**Proteins co-purifying with FLAG-tagged TAZ from mouse podocytes**

Conditionally immortalized mouse podocytes carrying a single-copy 3XFLAG-tagged mouse TAZ (Wwtr1) construct were lysed, and the bait was pulled down with anti-FLAG beads. Cells expressing 3XFLAG-tagged Ruby fluorescent protein served as the control. TAZ is the paralogue of YAP and, like it, is a Hippo-regulated transcriptional co-activator that partners with TEAD transcription factors.

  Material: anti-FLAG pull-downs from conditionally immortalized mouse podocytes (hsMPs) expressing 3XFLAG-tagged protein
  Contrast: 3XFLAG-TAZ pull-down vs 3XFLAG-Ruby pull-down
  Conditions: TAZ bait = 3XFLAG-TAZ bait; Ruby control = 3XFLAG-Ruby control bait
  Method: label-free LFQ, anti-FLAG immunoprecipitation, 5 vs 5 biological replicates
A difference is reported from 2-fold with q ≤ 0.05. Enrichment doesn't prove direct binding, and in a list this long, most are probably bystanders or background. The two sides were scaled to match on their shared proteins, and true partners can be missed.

Of 381 proteins compared, 127 were enriched.

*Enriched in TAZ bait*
  Wwtr1 [Q9EPK5]	1100×
  Atp2a2 [O55143]	120×
  Tmod3 [Q9JHJ0]	41×
  Tjp1 [P39447]	37×
  Gvin1 [Q80SU7]	36×
  Myof [Q69ZN7]	29×
  Myh10 [Q61879]	24×
  Gsn [P13020]	22×
  Ywhae [P62259]	19×
  Tpm3 [E9Q7Q3]	13×
  Myo1c [Q9WTI7]	13×
  Actn4 [P57780]	13×
  Bst2 [Q8R2Q8]	12×
  Myh9 [Q8VDD5]	10×
  Tmpo [Q61033]	7.5×
  Myl6 [Q60605]	7.2×
  Stat1 [P42225]	6.6×
  Ahnak [E9Q616]	6.4×
  Irgm1 [Q60766]	5.1×
  Ywhaz [P63101]	4.4×

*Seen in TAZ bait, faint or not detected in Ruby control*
  Cgnl1 [Q6AW69]	5/5 replicates
  Myo5a [Q99104]	5/5 replicates
  Myo18a [Q9JMH9]	5/5 replicates
  Tead3 [P70210]	5/5 replicates
  Ywhag [P61982]	5/5 replicates
  Cgn [P59242]	5/5 replicates
  Pals1 [Q9JLB2]	5/5 replicates
  Sptan1 [P16546]	5/5 replicates
  Nup205 [B9EJ54]	5/5 replicates
  Arpc2 [Q9CVB6]	5/5 replicates
  Sptbn1 [Q62261]	5/5 replicates
  Ywhah [P68510]	5/5 replicates
  Gcn1 [E9PVA8]	5/5 replicates
  Tjp2 [Q9Z0U1]	5/5 replicates
  Tead4 [Q62296]	4/5 replicates
  Myo1d [Q5SYD0]	5/5 replicates
  Amotl1 [Q9D4H4]	5/5 replicates
  Actr2 [P61161]	5/5 replicates
  Iqgap3 [F8VQ29]	5/5 replicates
  Dbn1 [Q9QXS6]	5/5 replicates
  Lima1 [Q9ERG0]	5/5 replicates
  Ablim1 [E9Q9C7]	5/5 replicates
  Actr3 [Q99JY9]	5/5 replicates
  Capzb [P47757]	5/5 replicates
  Phldb2 [Q8K1N2]	5/5 replicates
  Ppp1r12a [Q9DBR7]	4/5 replicates
  Tpm3-rs7 [D3Z2H9]	5/5 replicates
  Jcad [Q5DTX6]	5/5 replicates
  Arpc1b [Q9WV32]	5/5 replicates
  Arpc4 [P59999]	5/5 replicates
  Flii [Q9JJ28]	5/5 replicates
  Tead1 [Q3USK5]	5/5 replicates
  Svil [Q8K4L3]	4/5 replicates
  Myl12b/Myl9 [Q3THE2]	5/5 replicates
  Cse1l [Q9ERK4]	5/5 replicates
  Actn1 [Q7TPR4]	5/5 replicates
  Lrrfip2 [Q91WK0]	5/5 replicates
  Ptpn13 [Q64512]	5/5 replicates
  2900026A02Rik [A0A1B0GR85]	5/5 replicates
  Plekha7 [Q3UIL6]	5/5 replicates
  Specc1l [Q2KN98]	5/5 replicates
  Jak1 [P52332]	5/5 replicates
  Pdcd6ip [Q9WU78]	5/5 replicates
  Capza2 [P47754]	4/5 replicates
  Gnb2 [P62880]	5/5 replicates
  Myo7a [P97479]	5/5 replicates
  Abcf2 [Q99LE6]	5/5 replicates
  Lin7c [O88952]	5/5 replicates
  Ahnak2 [F7DBB3]	5/5 replicates
  Crybg1 [E9PVP1]	5/5 replicates
  Rnf213 [E9Q555]	5/5 replicates
  Cttn [Q60598]	5/5 replicates
  Lbr [Q3U9G9]	5/5 replicates
  Tpm4 [Q6IRU2]	4/5 replicates
  Cip2a [Q8BWY9]	5/5 replicates
  Cav1 [P49817]	5/5 replicates
  Lzts2 [Q91YU6]	4/5 replicates
  Mpeg1 [A1L314]	5/5 replicates
  Gprc5a [Q8BHL4]	4/5 replicates
  Arpc5 [Q9CPW4]	5/5 replicates
  Xpo4 [Q9ESJ0]	5/5 replicates
  Ctnna1 [P26231]	5/5 replicates
  Xpo5 [Q924C1]	5/5 replicates
  Srrm2 [Q8BTI8]	5/5 replicates
  Sipa1l1 [Q8C0T5]	5/5 replicates
  Dlg5 [E9Q9R9]	5/5 replicates
  Sec61a1/Sec61a2 [P61620]	5/5 replicates
  Ehd4 [Q9EQP2]	4/5 replicates
  Parp9 [Q8CAS9]	4/5 replicates
  Nf2 [P46662]	4/5 replicates
  Sipa1l3 [G3X9J0]	5/5 replicates
  Tecr [Q9CY27]	5/5 replicates
  Cad [B2RQC6]	5/5 replicates
  Aldh18a1 [Q9Z110]	5/5 replicates
  Usp9x [P70398]	5/5 replicates
  Ppp1ca [P62137]	5/5 replicates
  Samhd1 [Q60710]	4/5 replicates
  Rai14 [Q9EP71]	5/5 replicates
  Slc25a24 [Q8BMD8]	5/5 replicates
  Dync1h1 [Q9JHU4]	5/5 replicates
  Bst1 [Q64277]	4/5 replicates
  Actbl2 [Q8BFZ3]	4/5 replicates
  Rpl9 [P51410]	5/5 replicates
  Tubb6 [Q922F4]	4/5 replicates
  Arhgef2 [Q60875]	5/5 replicates
  Ctps1 [P70698]	5/5 replicates
  Smpdl3b [P58242]	5/5 replicates
  Ywhab [Q9CQV8]	5/5 replicates
  Rfc1 [P35601]	5/5 replicates
  Gja1 [P23242]	5/5 replicates
  Ctnnd1 [P30999]	5/5 replicates
  Flot2 [Q60634]	5/5 replicates
  Serpinh1 [P19324]	5/5 replicates
  Chmp4b [Q9D8B3]	5/5 replicates
  Runx1 [Q03347]	4/5 replicates
  Tead2 [P48301]	4/5 replicates
  Tufm [Q8BFR5]	5/5 replicates
  Lig3 [P97386]	4/5 replicates
  Tnpo3 [Q6P2B1]	5/5 replicates
  Ctnnb1 [Q02248]	5/5 replicates
  Stk38 [Q91VJ4]	5/5 replicates
  Eif4b [Q8BGD9]	5/5 replicates
  Cand1 [Q6ZQ38]	5/5 replicates
  Tnpo1 [Q8BFY9]	5/5 replicates
  Irgm2 [A0A140LIF8]	5/5 replicates
  Rras2 [P62071]	4/5 replicates
  Kirrel1 [Q80W68]	5/5 replicates

Wwtr1 is by far the most enriched protein. Tead3, several 14-3-3 isoforms and junctional proteins such as Tjp1, Pals1, Cgn, Cgnl1 and Plekha7 also co-purify. Many actomyosin and cortical cytoskeleton components (Myh9, Myh10, Tpm3, Myo1c, Actn4, Sptan1, Sptbn1) and the nucleoporin Nup205 also co-purify. Interferon-induced proteins such as Gvin1, Irgm1, Stat1 and Bst2 are also higher, and this may reflect differences between separately derived stable lines rather than binding to TAZ.